ZMO1409 (Inositol monophosphatase) in Zymomonas mobilis

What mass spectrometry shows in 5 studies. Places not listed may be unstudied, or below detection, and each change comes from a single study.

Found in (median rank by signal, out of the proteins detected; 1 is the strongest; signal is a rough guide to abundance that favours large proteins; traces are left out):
cultured cells | #320 of 1500 (5 studies, 270 to 440)

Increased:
cell pellets of Zymomonas mobilis ZM4 expressing Caulobacter crescentus glycosyl hydrolase GH3; cellobiose-adapted growth vs glucose growth: 1.5x (n=3)
extracellular fraction (culture supernatant) of Zymomonas mobilis ZM4 expressing Caulobacter crescentus glycosyl hydrolase GH3; cellobiose-adapted growth vs glucose growth: 2.5x (n=3)
extracellular fraction (culture supernatant) of Zymomonas mobilis ZM4 expressing Caulobacter crescentus glycosyl hydrolase GH3; sucrose-adapted growth vs glucose growth: 2.9x (n=3)